## Serpinb1a Leukocyte elastase inhibitor A, Rattus norvegicus

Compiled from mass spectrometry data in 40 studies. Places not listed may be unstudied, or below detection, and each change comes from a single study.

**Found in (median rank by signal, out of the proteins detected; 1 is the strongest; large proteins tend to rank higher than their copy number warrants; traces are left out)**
- intestinal fluid; rank 55 of 480 (1 study)
- saliva; rank 50 of 360 (1 study)
- NR8383 macrophages; rank 110 of 1300 (1 study)
- NR8383 cells; rank 270 of 3700 (2 studies, 120 to 420)
- bronchoalveolar lavage fluid; rank 300 of 1100 (1 study)
- C6 cells; rank 360 of 1300 (1 study)
- thymus; rank 850 of 3800 (1 study)
- colon; rank 590 of 1800 (1 study)
- cardiomyocytes; rank 1100 of 5500 (1 study)
- lung; rank 1100 of 5100 (3 studies, 1000 to 1200)
- urine; rank 680 of 1900 (1 study)
- trigeminal ganglion; rank 1100 of 4800 (1 study)
- kidney; rank 1200 of 5100 (5 studies, 940 to 1700)
- spleen; rank 930 of 2600 (1 study)
- submandibular gland; rank 1600 of 4700 (1 study)
- kidney tubules; rank 1900 of 5900 (1 study)
- PC12 cells; rank 1100 of 1900 (1 study)
- liver; rank 1400 of 2800 (3 studies, 830 to 1600)
- spinal cord; rank 1900 of 5500 (4 studies, 600 to 3600)
- skeletal muscle; rank 1500 of 2600 (2 studies, 1200 to 1800)
- cochlea; rank 1300 of 2000 (1 study)
- Sertoli cells; rank 2200 of 4400 (1 study)
- lateral septum; rank 2200 of 3800 (1 study)
- cultured neuronal cells; rank 3100 of 6300 (1 study)
- testis; rank 3100 of 5600 (1 study)
- cerebellar white matter; rank 3100 of 4900 (1 study)
- neurointermediate lobe of pituitary; rank 3900 of 7400 (2 studies, 3700 to 4000)
- primitive heart tube; rank 4200 of 7100 (1 study)
- right atrium; rank 3900 of 5700 (1 study)
- glomerulus; rank 4300 of 6200 (1 study)

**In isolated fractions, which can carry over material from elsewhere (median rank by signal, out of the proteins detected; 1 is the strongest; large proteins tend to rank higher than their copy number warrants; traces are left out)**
- NR8383 macrophages, culture medium; rank 80 of 540 (1 study)
- NR8383 cells, culture medium; rank 130 of 450 (1 study)

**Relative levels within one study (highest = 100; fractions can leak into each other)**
- spleen 100, lung 91, kidney 78, skeletal muscle 53, down to testis 9
- lung 100, kidney 64, skeletal muscle 47, testis 24
- tumor cell spheroids 100, microvascular fragment spheroids 33, angiotumoroids 28

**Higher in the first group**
- MCAO with 1 day reperfusion vs sham [right cerebral cortex of adult rats]: 1.8x (n=4)
- MCAO with 7 days reperfusion vs sham [right cerebral cortex of adult rats]: 1.7x (n=4)
- NHE6 knockout vs wild type [hippocampus of 8.5-month-old male rats]: 1.3x (n=7)
- ATG5 knockout vs wild type [rat PC12 cells (total cell lysate)]: 2.9x (n=3)

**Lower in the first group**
- angiotumoroid (tumor cells plus microvascular fragments) vs tumor cell spheroid [angiotumoroids of primary rat breast tumor cells co-cultured with adipose-derived microvascular fragments in low-attachment culture vs spheroids of primary rat breast tumor cells grown in low-attachment culture]: 3.6x (n=4)
- bile acid diet (1% w/w, 10 days) vs control diet [colonic epithelial cells isolated from male Wistar Munich rats]: 1.5x (n=5)

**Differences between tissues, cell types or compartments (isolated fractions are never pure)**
- defect callus with scaffold vs contralateral bone, non-diabetic rats, 21 days [femoral bone tissue of rats]: 2.3x lower (n=4)
- defect callus with scaffold vs contralateral bone, diabetic rats, 21 days [femoral bone tissue of rats]: 1.7x lower (n=4)
- tubules vs glomeruli, after ex vivo perifusion [Rattus norvegicus]: 11x higher (n=3)
- skeletal muscle vs heart [Rattus norvegicus]: quantified only in muscle (n=8, technical repeats)
- testis vs kidney [Rattus norvegicus]: 2.6x lower (n=4)